Title: GNL3L (G protein nucleolar 3 like) in Sus scrofa

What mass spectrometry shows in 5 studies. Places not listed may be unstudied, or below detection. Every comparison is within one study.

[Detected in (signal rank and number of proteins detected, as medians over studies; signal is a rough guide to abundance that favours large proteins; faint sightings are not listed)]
- granulosa cells | #1500 of 3700 (2 studies, 730 to 2200)
- pancreas | #3200 of 6500 (2 studies, 3100 to 3300)
- pancreatic ductal organoids | #5000 of 8300 (1 study)